Free amino acids in the retina of vehicle-injected C57BL/6 mice

Retinas were taken from C57BL/6 mice 12 weeks after a vehicle injection. They served as controls for streptozotocin-induced diabetes. Free amino acids were measured by gas chromatography–mass spectrometry.

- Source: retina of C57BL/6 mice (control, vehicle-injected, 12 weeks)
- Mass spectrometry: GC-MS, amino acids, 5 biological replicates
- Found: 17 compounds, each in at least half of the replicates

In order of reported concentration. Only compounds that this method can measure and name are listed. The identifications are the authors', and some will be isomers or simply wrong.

- Glutamic acid
- Glycine
- Aspartic acid
- Alanine
- Glutamine
- Valine
- Leucine
- Proline
- Threonine
- Serine
- Phenylalanine
- Isoleucine
- Tyrosine
- Asparagine
- Lysine
- Methionine
- Tryptophan

Glutamate dominates, followed by glycine and aspartate. This fits the retina's heavy use of glutamate, the photoreceptor and bipolar cell transmitter, and of glycine, an inhibitory transmitter of amacrine cells. Glutamine, which Müller glia make from glutamate and return to neurons as its precursor, is also prominent.